# Gallus gallus FECH (Ferrochelatase)

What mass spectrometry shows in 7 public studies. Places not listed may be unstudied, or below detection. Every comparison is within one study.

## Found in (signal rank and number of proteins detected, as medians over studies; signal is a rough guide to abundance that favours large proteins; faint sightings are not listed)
- DT40 cells: #790 of 5100 (2 studies, 690 to 890)
- liver: #1900 of 5300 (1 study)
- midbrain: #2800 of 5800 (1 study)
- brain: #3200 of 6300 (1 study)
- chondrogenic micromass culture: #3200 of 5900 (1 study)

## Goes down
- chondrogenic micromass cultures from chicken embryonic limb bud chondroprogenitor cells | day 6 vs day 1 of chondrogenic culture | 1.8x (n=3)

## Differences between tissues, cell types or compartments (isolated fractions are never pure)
- Gallus gallus embryo cells | migrasomes (trypsin) vs cell body | 2.9x higher (n=2)